# Amuc_1438 – Glycosyl hydrolase family 98 putative carbohydrate binding module in Akkermansia muciniphila

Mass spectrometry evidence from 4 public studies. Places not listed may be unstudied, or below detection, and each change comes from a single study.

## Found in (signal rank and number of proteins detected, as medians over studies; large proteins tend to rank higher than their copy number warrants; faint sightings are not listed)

• cultured cells [rank 430 of 1100 (2 studies, 330 to 530)]
• feces (Mus musculus with Bacteroides caecimuris with Akkermansia muciniphila) [rank 2300 of 3900 (1 study)]

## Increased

• feces of gnotobiotic mice colonized with Bacteroides caecimuris; added Akkermansia muciniphila vs Bacteroides caecimuris alone, in control mice: quantified only in wild type, +Akkermansia (n=6)
• feces of gnotobiotic mice colonized with Bacteroides caecimuris; added Akkermansia muciniphila vs Bacteroides caecimuris alone, in Hsp60-deleted mice: quantified only in Hsp60 deletion, +Akkermansia (n=6)

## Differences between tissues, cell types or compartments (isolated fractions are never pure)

• secreted fractions of Akkermansia muciniphila culture medium; extracellular vesicles vs EV-free supernatant: 2.7x lower (n=3)